**Macaca fascicularis PGP – Phosphoglycolate phosphatase [A0A2K5VRZ2]**

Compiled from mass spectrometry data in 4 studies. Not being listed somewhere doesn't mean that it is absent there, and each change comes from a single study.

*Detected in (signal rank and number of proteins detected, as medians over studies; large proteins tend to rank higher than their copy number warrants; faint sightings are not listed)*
- sperm [no. 240 of 1500 (1 study)]
- spinal cord [no. 1200 of 5200 (1 study)]
- liver [no. 2200 of 4300 (1 study)]
- cerebral cortex [no. 2500 of 5300 (1 study)]

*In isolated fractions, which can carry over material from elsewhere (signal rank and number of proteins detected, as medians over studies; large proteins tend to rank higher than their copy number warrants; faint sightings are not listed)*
- cerebral cortex, synaptosomes [no. 570 of 7900 (1 study)]